Title: TSR2 – Pre-rRNA-processing protein TSR2 homolog, Homo sapiens

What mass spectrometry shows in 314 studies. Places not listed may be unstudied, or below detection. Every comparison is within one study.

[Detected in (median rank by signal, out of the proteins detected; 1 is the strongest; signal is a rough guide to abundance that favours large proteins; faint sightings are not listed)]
• Flp-In 293 cells: rank 1200 of 7700 (1 study)
• HEK293 Flp-In cells: rank 1800 of 8400 (1 study)
• MFM223 and MDA-MB-231 cells: rank 1700 of 6900 (1 study)
• VL-17A cells: rank 1700 of 6100 (1 study)
• AMO-1 cells: rank 1700 of 5300 (1 study)
• SK-N-BE(2)-C cells: rank 1700 of 4700 (1 study)
• HK-2 cells (Homo sapiens with Severe acute respiratory syndrome coronavirus 2): rank 1700 of 4300 (1 study)
• LX-2 cells: rank 2200 of 7300 (2 studies, 2100 to 2300)
• CA1 region of hippocampus: rank 1900 of 5300 (1 study)
• HAP1 cells: rank 2200 of 7100 (9 studies, middle half 1800 to 4500)
• jejunal enteroids: rank 2300 of 6700 (1 study)
• colon cancer cells: rank 2200 of 6100 (1 study)
• SCaBER cells: rank 2100 of 5400 (1 study)
• AC16 cells (Homo sapiens with Severe acute respiratory syndrome coronavirus 2): rank 1900 of 4400 (1 study)
• MelJuSo cells: rank 2500 of 6700 (1 study)
• HEK293 cells: rank 2600 of 7100 (28 studies, middle half 2100 to 4000)
• BLM cells: rank 2700 of 7700 (1 study)
• LNCaP cells: rank 2700 of 7800 (2 studies, 2100 to 3400)
• NCI-H660 cells: rank 3100 of 9500 (1 study)
• Caco-2 cells (Homo sapiens with Severe acute respiratory syndrome coronavirus 2): rank 2700 of 7400 (1 study)
• NCI-H1975 cells: rank 2900 of 7900 (1 study)
• middle temporal gyrus: rank 1800 of 3200 (1 study)
• SK-MEL-147 cells: rank 2900 of 8000 (1 study)
• colon organoids: rank 2700 of 6800 (1 study)
• HMy2.C1R cells: rank 2900 of 7700 (1 study)
• Caco-2 cells: rank 2500 of 5800 (2 studies, 2200 to 2800)
• Jurkat cells: rank 2900 of 7500 (5 studies, 1200 to 6400)
• sensorimotor cortex: rank 1900 of 3200 (1 study)
• BeWo b30 cells: rank 1900 of 3400 (1 study)
• epidermis of skin equivalent: rank 2000 of 3700 (1 study)
• HEK293T cells: rank 2700 of 6400 (24 studies, middle half 1700 to 3200)
• HSMM-C3 cells: rank 2200 of 4100 (1 study)
• femoral artery: rank 2100 of 3600 (1 study)
• A431 cells: rank 2700 of 6200 (2 studies, 2400 to 3000)
• PC-3 cells: rank 3000 of 7700 (2 studies, 2100 to 4000)
• jejunal mucosa: rank 2800 of 6400 (1 study)
• lymphoma cell lines: rank 3400 of 9100 (1 study)
• T-ALL cells: rank 3100 of 7500 (1 study)
• OPM-2 cells: rank 3200 of 8100 (1 study)
• AC16 cells: rank 2900 of 6500 (2 studies)
• U937 cells: rank 2500 of 4700 (2 studies, 1700 to 3300)
• T47D cells: rank 2800 of 5700 (2 studies, 2300 to 3300)
• Flp-In T-REx 293 cells: rank 3400 of 8300 (1 study)
• U1 cells (Homo sapiens with Human immunodeficiency virus 1): rank 3000 of 6400 (1 study)
• entorhinal cortex: rank 2600 of 4800 (1 study)
• mobilized peripheral blood CD34+ cells: rank 3500 of 8300 (1 study)
• 22Rv1 cells: rank 2900 of 6000 (3 studies, 2300 to 4500)
• A549 cells: rank 3400 of 8000 (8 studies, middle half 3100 to 4800)
• Kasumi-1 cells: rank 2100 of 3000 (1 study)
• umbilical vein endothelial cells: rank 3100 of 6500 (1 study)
• neural progenitor cells: rank 3100 of 6500 (2 studies, 2500 to 3700)
• double-positive cells: rank 2900 of 5800 (1 study)
• glioblastoma stem cells: rank 2200 of 3400 (1 study)
• SUM159PT cells: rank 3200 of 6800 (2 studies, 1700 to 4700)
• pancreatic cancer cell lines: rank 2300 of 3500 (1 study)
• MCF7 cells: rank 3100 of 6600 (7 studies, 1500 to 5200)
• Huh7 xenograft tumor (Homo sapiens with Mus musculus): rank 2600 of 4400 (1 study)
• SK-MEL-239 cells: rank 2600 of 4700 (1 study)
• neurons: rank 2900 of 5800 (1 study)
• perirhinal cortex: rank 2700 of 4900 (1 study)
• synovial fibroblasts: rank 2500 of 4100 (2 studies, 1500 to 3500)
• SW480 cells: rank 3500 of 7900 (5 studies, 1700 to 4800)
• LNCaP AI cells: rank 3200 of 6700 (1 study)
• MOLT-4 cells: rank 3000 of 5600 (2 studies, 2800 to 3100)
• SW620 cells: rank 3400 of 7200 (2 studies, 3100 to 3700)
• U2OS cells: rank 3400 of 7400 (5 studies, 2000 to 6200)
• A549-ACE2 cells (Homo sapiens with Severe acute respiratory syndrome coronavirus 2): rank 2900 of 5200 (1 study)
• GSC456 glioblastoma stem cells: rank 3400 of 7000 (1 study)
• pluripotent stem cells: rank 3000 of 5600 (1 study)
• iPSC-derived cardiomyocytes: rank 3800 of 8600 (2 studies, 1000 to 6500)
• A549-ACE2 cells: rank 2900 of 5100 (1 study)
• Ramos cells: rank 2700 of 4500 (1 study)
• colorectal cancer organoids: rank 3300 of 6300 (2 studies, 3000 to 3500)
• PSN1 cells: rank 3900 of 8900 (1 study)
• K562 cells: rank 3400 of 7000 (14 studies, middle half 3100 to 3800)
• pancreatic duct-like organoids: rank 2900 of 5000 (2 studies, 1800 to 4000)
• hippocampus: rank 3000 of 5300 (1 study)
• HMC3 cells: rank 3700 of 8100 (2 studies, 3200 to 4200)
• BT-474 cells: rank 3200 of 5800 (2 studies, 2700 to 3600)
• leukemic stem/progenitor cells: rank 3700 of 7800 (1 study)
• SK-MEL-2 cells: rank 3400 of 6600 (1 study)
• HL-60 cells: rank 3100 of 5600 (2 studies, 2700 to 3600)
• Huh7 cells (Homo sapiens with Severe acute respiratory syndrome coronavirus 2): rank 3200 of 5900 (2 studies, 2400 to 4000)
• 293T cells (Homo sapiens with Severe acute respiratory syndrome coronavirus 2): rank 3700 of 7600 (1 study)
• articular chondrocytes: rank 3600 of 7200 (1 study)
• BE(2)-C cells: rank 3200 of 5400 (2 studies, 1900 to 4400)
• embryonic stem cells: rank 4100 of 9000 (3 studies, 3600 to 5600)
• soleus muscle: rank 3300 of 5800 (1 study)
• induced pluripotent stem cells: rank 3800 of 7900 (6 studies, 1800 to 4800)
• A2780 cells: rank 3800 of 7600 (2 studies, 3400 to 4100)
• Calu-3 cells (Homo sapiens with Severe acute respiratory syndrome coronavirus 2): rank 3800 of 7500 (2 studies, 3200 to 4400)
• PANC-1 cells: rank 4000 of 8200 (2 studies, 3400 to 4500)
• OCI-Ly1 cells: rank 3900 of 7900 (1 study)
• prostate cancer cells: rank 4000 of 8400 (2 studies, 3300 to 4700)
• cerebral organoids: rank 3600 of 6500 (2 studies, 3500 to 3600)
• KMS-34 cells: rank 3000 of 4700 (1 study)
• MDA-MB-468 cells: rank 3500 of 6200 (4 studies, 2000 to 6600)
• HEK293T cells (Homo sapiens with Severe acute respiratory syndrome coronavirus 2): rank 3200 of 5200 (1 study)
• synovial membrane: rank 3700 of 7000 (1 study)
• EA.hy926 cells: rank 4000 of 7900 (2 studies, 3400 to 4600)
• SaOS-2 cells: rank 3800 of 7000 (1 study)
• 293T cells: rank 3900 of 7600 (1 study)
• LPS141 cells: rank 3700 of 6600 (1 study)
• Calu-3 cells: rank 3900 of 7400 (2 studies, 3300 to 4500)
• MM.1S cells: rank 3800 of 6800 (5 studies, 2700 to 5600)
• glioblastoma cells: rank 4300 of 8700 (2 studies, 3700 to 4900)
• NCI-H292 cells: rank 3600 of 6000 (1 study)
• lung: rank 4300 of 8800 (3 studies, 3800 to 4700)
• QBI-293 cells: rank 3900 of 7000 (1 study)
• choroid plexus organoids: rank 3700 of 6300 (1 study)
• fibroblasts: rank 4100 of 7600 (1 study)
• MDA-MB-231-LM2 cells: rank 3500 of 5600 (1 study)
• HFFF-TERT fibroblasts (Homo sapiens with human cytomegalovirus): rank 3600 of 5800 (1 study)
• MIA PaCa-2 cells: rank 4000 of 7300 (2 studies, 3500 to 4600)
• HUVEC-CS cells: rank 3600 of 5900 (1 study)
• mesenchymal stem cells: rank 3900 of 6800 (1 study)
• endothelial colony forming cells: rank 4300 of 8300 (1 study)
• myocardium: rank 3700 of 6000 (1 study)
• RKO cells: rank 4000 of 7100 (2 studies, 3300 to 4800)
• LP-1 cells: rank 4300 of 8100 (1 study)
• Merkel cell carcinoma xenograft tumor (Homo sapiens with Mus musculus): rank 5000 of 11000 (1 study)
• MDA-MB-231 cells: rank 3900 of 6500 (10 studies, middle half 3600 to 4100)
• OVCAR-8 cells: rank 3800 of 6300 (2 studies, 3500 to 4200)
• lung tumor: rank 4000 of 6800 (2 studies, 3800 to 4200)
• Huh7 cells: rank 4300 of 7900 (6 studies, 3200 to 7600)
• bone marrow mesenchymal stromal cells: rank 3700 of 5800 (1 study)
• jejunal enterocytes: rank 3800 of 6200 (1 study)
• LS174T cells: rank 3800 of 6000 (1 study)
• A375 cells: rank 4000 of 6800 (3 studies, 2400 to 5400)
• Huh7 cells (Homo sapiens with MERS coronavirus): rank 4100 of 6900 (1 study)
• hTERT RPE-1 cells: rank 4400 of 7800 (2 studies, 4000 to 4700)
• NCI-H2030 cells: rank 4400 of 7900 (1 study)
• breast: rank 4300 of 7300 (1 study)
• HCT116 cells: rank 4300 of 7400 (7 studies, 3900 to 6300)
• OV81.2 cells: rank 4300 of 7200 (1 study)
• mesangial cells: rank 4200 of 6800 (1 study)
• kidney: rank 4100 of 6400 (1 study)
• SW1463 cells: rank 4700 of 8600 (1 study)
• LS1034 cells: rank 4500 of 7900 (1 study)
• gastric cancer cell lines: rank 4400 of 7500 (1 study)
• A549-hACE2 cells (Homo sapiens with Severe acute respiratory syndrome coronavirus 2): rank 4200 of 6700 (1 study)
• glioma stem cells: rank 4300 of 7000 (1 study)
• pancreatic neuroendocrine neoplasm: rank 4300 of 7000 (1 study)
• HT-1080 cells: rank 4900 of 8900 (1 study)
• colorectal tumor: rank 5200 of 10000 (1 study)
• Huh7 cells (Homo sapiens with SARS coronavirus): rank 4200 of 6500 (1 study)
• aortic endothelial cells: rank 4900 of 8600 (1 study)
• BJ-5ta cells: rank 4200 of 6400 (1 study)
• cancer cell lines: rank 4300 of 6600 (1 study)
• A549-ACE2 cells (Homo sapiens with Severe acute respiratory syndrome-related coronavirus): rank 4000 of 5700 (1 study)
• iPSC-derived neurons: rank 4800 of 8100 (3 studies, 2100 to 5500)
• A549-hACE2 cells: rank 4400 of 6700 (1 study)
• melanoma cells: rank 4600 of 7400 (1 study)
• brain endothelial cells: rank 4900 of 8500 (1 study)
• NCI-H1568 cells: rank 4500 of 7200 (1 study)
• foreskin fibroblasts: rank 5100 of 9000 (1 study)
• HUVEC: rank 4700 of 7500 (2 studies, 4400 to 5000)
• SH-SY5Y cells: rank 4700 of 7500 (5 studies, 3400 to 5300)
• NALM-6 cells: rank 4900 of 8100 (1 study)
• iPSC-derived macrophages: rank 5200 of 9100 (1 study)
• thoracic aorta: rank 4500 of 6800 (1 study)
• lung endothelial cells: rank 5100 of 8500 (1 study)
• hESC-derived organoids: rank 4700 of 7200 (1 study)
• HaCaT cells: rank 5200 of 9000 (2 studies, 5200 to 5300)
• hippocampal graft (Homo sapiens with Mus musculus): rank 4800 of 7600 (1 study)
• medulloblastoma: rank 4700 of 7200 (1 study)
• liver endothelial cells: rank 5100 of 8400 (1 study)
• MD55A3 cells: rank 4900 of 7700 (1 study)
• iPSC-derived neuronal cells: rank 4900 of 7600 (1 study)
• kidney endothelial cells: rank 5200 of 8500 (1 study)
• WM239A cells: rank 4800 of 7200 (1 study)
• DAOY cells: rank 4800 of 7000 (1 study)
• head and neck squamous cell carcinoma tumor: rank 5500 of 9200 (1 study)
• cultured cancer cells: rank 5300 of 8300 (1 study)
• cardiac endothelial cells: rank 5400 of 8400 (1 study)
• GAMG cells: rank 5000 of 7400 (1 study)
• blood outgrowth endothelial cells: rank 5300 of 8300 (1 study)
• THP-1 macrophages: rank 4900 of 7100 (1 study)
• SK-MEL-28 cells: rank 6100 of 11000 (1 study)
• RC-K8 cells: rank 5300 of 7800 (1 study)
• SNU-C5 cells: rank 5300 of 8000 (1 study)
• ovarian tumor: rank 5700 of 8900 (1 study)
• SNU-C5 cells (Homo sapiens with Escherichia coli): rank 5900 of 9100 (1 study)
• kidney tubular epithelial cells: rank 6000 of 9200 (1 study)
• prefrontal cortex: rank 5900 of 8500 (1 study)
• embryoid bodies: rank 6200 of 9500 (1 study)
• T-REx-293 cells: rank 6200 of 8900 (1 study)

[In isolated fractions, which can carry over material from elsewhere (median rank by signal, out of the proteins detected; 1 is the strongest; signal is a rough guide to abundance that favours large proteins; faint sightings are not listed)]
• HEK293F cells, cytosol: rank 780 of 2900 (1 study)
• SW480 cells, culture medium: rank 1100 of 5100 (1 study)

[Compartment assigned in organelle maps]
• cytosol: U2OS cells, Flp-In 293 cells, HEK293 cells, iNeurons, CFBE41o- cells, A549 cells

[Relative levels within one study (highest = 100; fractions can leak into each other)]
• haematopoietic and lymphoid cancer cell lines 100, urinary tract cancer cells 75, large intestine cancer cell lines 69, stomach cancer cell lines 68, down to biliary tract cancer cell lines 27
• LCC2 cells 100, HCC1954 cells 91, HCC1187 cells 79, BT-549 cells 76, down to SK-BR-3 cells 55
• SUM149PT cells 100, T47D cells 81, MDA-MB-157 cells 75, CAL-51 cells 73, down to HCC1143 cells 49
• embryonic stem cells 100, embryoid bodies 66, foreskin fibroblasts 30
• SH-4 cells 100, RPMI-7951 cells 63, G-361 cells 47, SK-MEL-1 cells 40, down to SK-MEL-3 cells 16
• NALM-16 cells 100, MOLT-16 cells 73, PF-382 cells 72, MOLT-3 cells 72, down to TALL-104 cells 41
• HEK293T cells 100, CAL-33 cells 54, Jurkat cells 49, SK-N-AS cells 41
• PH5CH hepatocytes 100, HLF cells 85, HLE cells 69, SNU-182 cells 68, down to HepG2 cells 34
• BLM cells 100, NCI-H1975 cells 96, A431 cells 92, SK-MEL-147 cells 89, down to NCI-H2030 cells 38
• PH5CH cells 100, HLF cells 85, HLE cells 69, SNU-182 cells 68, down to HepG2 cells 34

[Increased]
• CR-1-31-B (10 nM, 36 h) vs DMSO — BRAF-inhibitor-resistant human A375R melanoma cells selected with PLX4032 — 1.7x (n=4)
• PRDX6 knockdown vs control siRNA — human A549 lung carcinoma cells — 2.9x (n=3)
• osteogenic induction for 14 days vs growth medium (day 0), control shRNA cells — human ASC/TERT1 adipose-derived mesenchymal stem cells carrying a control shRNA vector — 1.5x (n=3)
• 1 µM Compound X (18 h) vs DMSO vehicle — primary human intrahepatic cholangiocytes grown in culture — 1.8x (n=3)
• auxin-induced UPF1 depletion (15 h) vs DMSO — human HCT116 cells with auxin-inducible degron-tagged UPF1 — 1.6x (n=5)
• auxin-induced UPF1 depletion (18 h) vs DMSO — human HCT116 cells with auxin-inducible degron-tagged UPF1 — 1.6x (n=5)
• auxin-induced UPF1 depletion (24 h) vs DMSO — human HCT116 cells with auxin-inducible degron-tagged UPF1 — 1.8x (n=4)
• differentiation day 4 (96 h) vs proliferating myoblasts (day -1) — immortalized human KM155C25 skeletal muscle satellite cells — 1.6x (n=3)
• long-term estrogen-deprived (LTED) vs parental, both serum-starved and unstimulated — human MCF7 breast cancer cells — 1.6x (n=3)
• formalin-fixed paraffin-embedded vs fresh frozen preservation — WHO grade I meningioma tumour tissue from patients — 2x (n=8)
• differentiated vs undifferentiated, wild type — human SH-SY5Y neuroblastoma cells — 2.9x (n=3)

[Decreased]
• bleomycin (60 ug/mL, 72 h) vs DMSO control — human A549 lung adenocarcinoma cells — 1.7x (n=5)
• DZNep vs vehicle, SARS-CoV-2 infected — human A549-ACE2 cells — quantified only in SARS-CoV-2 vehicle (n=4)
• rosiglitazone vs solvent control — adipocytes differentiated in culture from stromal vascular fraction cells of human subcutaneous adipose tissue — 1.6x (n=7)
• embryoid bodies vs iPSCs — embryoid bodies differentiated from human hi12 iPSCs vs human hi12 induced pluripotent stem cells — 1.5x (n=3)
• embryoid body differentiation vs undifferentiated stem cells — embryoid bodies differentiated from human HS980 embryonic stem cells vs human HS980 embryonic stem cells — 1.5x (n=3)
• NDUFA8 knockout vs wild type — human HEK293T cells — 2.3x (n=3)
• TIMMDC1 knockout vs wild type — human HEK293T cells — 1.5x (n=3)
• acetaminophen vs DMSO vehicle — human HepG2 hepatoma cells — 2.1x (n=3)
• serum starvation (0.01% FBS, 1 day) vs complete medium — proliferative early-passage human IMR90 lung fibroblasts — 2x (n=3)
• day 2 vs day 0 of neuronal differentiation — H9 human embryonic stem cells differentiating into induced neurons by NGN2 induction — 1.4x (n=2)
• day 4 vs day 0 of neuronal differentiation — H9 human embryonic stem cells differentiating into induced neurons by NGN2 induction — 1.8x (n=2)
• day 6 vs day 0 of neuronal differentiation — H9 human embryonic stem cells differentiating into induced neurons by NGN2 induction — 1.7x (n=2)
• day 8 vs day 0 of neuronal differentiation — H9 human embryonic stem cells differentiating into induced neurons by NGN2 induction — 1.8x (n=2); this study has 3 more such comparisons
• day 60 vs day 5 of maturation, wild type — human iPSC-derived cardiomyocytes — 2.2x (n=3)
• day 7 of neuronal differentiation vs undifferentiated iPSCs — human KOLF2.1J iPSCs differentiated into neurons in culture — 4.7x (n=5)
• day 10 of neuronal differentiation vs undifferentiated iPSCs — human KOLF2.1J iPSCs differentiated into neurons in culture — 6x (n=5)
• day 14 of neuronal differentiation vs undifferentiated iPSCs — human KOLF2.1J iPSCs differentiated into neurons in culture — 5x (n=5)
• day 21 of neuronal differentiation vs undifferentiated iPSCs — human KOLF2.1J iPSCs differentiated into neurons in culture — quantified only in day 0 (n=5)
• day 28 of neuronal differentiation vs undifferentiated iPSCs — human KOLF2.1J iPSCs differentiated into neurons in culture — quantified only in day 0 (n=5)
• day 1 vs day 0 of doxycycline-induced NGN3 differentiation — human NGN3-inducible iPSC-derived neurons (NGN3m line) differentiated in culture — quantified only in Day 0 (n=3)
• day 5 vs day 0 of doxycycline-induced NGN3 differentiation — human NGN3-inducible iPSC-derived neurons (NGN3m line) differentiated in culture — quantified only in Day 0 (n=3)
• day 13 of differentiation vs day 0 iPSCs — human Ff-I01 iPSCs differentiated into hepatocyte-like cells in 2D culture — 2.4x (n=3)
• day 17 of differentiation vs day 0 iPSCs — human Ff-I01 iPSCs differentiated into hepatocyte-like cells in 2D culture — 3x (n=2)
• day 21 of differentiation vs day 0 iPSCs — human Ff-I01 iPSCs differentiated into hepatocyte-like cells in 2D culture — 2x (n=3)
• compound T (48 h) vs DMSO — human LNCaP cells — 2.4x (n=3)
• day 15 of differentiation vs day 0, wild type — human LUHMES cells differentiated towards neurons in culture — 2.9x (n=3)
• A-83-01 vs no inhibitor, both with TGFb — human LX2 hepatic stellate cells — 1.6x (n=3)
• palbociclib (7 days) vs DMSO, in serum-containing medium — human MDA-MB-231 breast cancer cells — 2.1x (n=2)
• palbociclib (7 days) vs DMSO, serum-free medium for the last 24 h — human MDA-MB-231 breast cancer cells — 1.7x (n=3)
• DOT1L inhibitor plus EZH2 inhibitor vs DMSO — human OCI-Ly8 diffuse large B cell lymphoma cells — 1.5x (n=4)
• palbociclib 6 days vs 2 days — human RPE1 cells arrested in G1 with palbociclib — 1.3x (n=3)
• retinoic acid in 10% FBS for 6 days vs undifferentiated — human SH-SY5Y neuroblastoma cells — 1.7x (n=3)
• MPP8 knockout vs non-targeting control — human SK-N-BE2 neuroblastoma cells expressing Cas9 — quantified only in NTC control (n=3)
• acidic pH 6.4 vs pH 7.4, both in hypoxia — human SW1222 colorectal cancer cells — 1.6x (n=3)
• SW620 vs SW480 cells — human SW620 colorectal adenocarcinoma cells vs human SW480 colorectal adenocarcinoma cells — 1.3x (n=3)
• MVA infection (12 h) vs mock-infected (12 h) — PMA-differentiated human THP-1 macrophages — 1.4x (n=2)
• temozolomide for 6 days vs untreated — human U251 glioblastoma cells under continuous temozolomide treatment — 2.6x (n=5)
• TBXT-inhibiting DARPin D4 vs control DARPin E3_5, both with non-targeting sgRNA — human UM-Chor1 chordoma cells expressing Cas9 — 1.9x (n=3)
• aging vs control — human WI-38 fibroblast cells — 2.3x

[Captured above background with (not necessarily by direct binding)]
• AMP-Rlig1 pull-down vs bead control, unstressed cells — pull-downs with recombinant AMP-Rlig1 from lysates of human HEK293 Rlig1-knockout cells vs pull-downs with beads alone from lysates of human HEK293 Rlig1-knockout cells — quantified only in AMP-Rlig1 (n=3)
• K57A-Rlig1 pull-down vs bead control, unstressed cells — pull-downs with recombinant K57A-Rlig1 from lysates of human HEK293 Rlig1-knockout cells vs pull-downs with beads alone from lysates of human HEK293 Rlig1-knockout cells — quantified only in K57A-Rlig1 (n=3)
• GlcNAz labeling vs no GlcNAz — GlcNAz click-chemistry pull-downs from human HEK293T cells — 7.8x (n=3)
• HA-GABARAP-L2 S87/88A pull-down vs HA-only control — anti-HA pull-downs from human HEK293T cells — quantified only in S87/88A (n=3)
• FLAG-GABARAPL1 pull-down vs control — anti-FLAG pull-downs from human HEK293T cells — quantified only in GABARAPL1 WT (n=2)

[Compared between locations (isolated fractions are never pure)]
• density fraction 4 (endo-lysosomal-enriched EVs) vs fraction 1 (plasma membrane-enriched EVs) — extracellular vesicles isolated by density gradient from postmortem brain tissue of individuals with Alzheimer's disease — 2.3x higher (n=8)
• density fraction 7 (mitochondria-enriched EVs) vs fraction 4 (endo-lysosomal-enriched EVs) — extracellular vesicles isolated by density gradient from postmortem brain tissue of individuals with Alzheimer's disease — 1.6x lower (n=8)
• nucleus vs cytosol, resting cells — Homo sapiens CD4+ T cells — 3.4x lower (n=3)
• membrane/organelle fraction vs cytosol, resting cells — Homo sapiens CD4+ T cells — 2.5x lower (n=3)
• foreskin fibroblasts vs HS980 embryonic stem cells — Homo sapiens — 3.3x lower (n=3)
• HepG2 cells vs PH5CH hepatocytes — Homo sapiens — 3x lower (n=3)
• nucleus vs cytosol — human neural stem cells — 1.5x lower (n=4)
• PC3 vs 22RV1 cells, both vehicle controls in full medium — Homo sapiens — 2.5x lower (n=2)

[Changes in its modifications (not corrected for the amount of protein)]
• K128 acetylation (Q969E8): MS-275 (3 µM, 6 h) vs untreated — human HAP1 cells — 1.3x lower (n=3)
• K128 acetylation (Q969E8): MS-275 (3 µM, 24 h) vs untreated — human HAP1 cells — 1.4x lower (n=3)
• K128 acetylation (Q969E8): KANSL2 knockout vs wild type — human JJN3 multiple myeloma cells — 1.6x lower (n=4)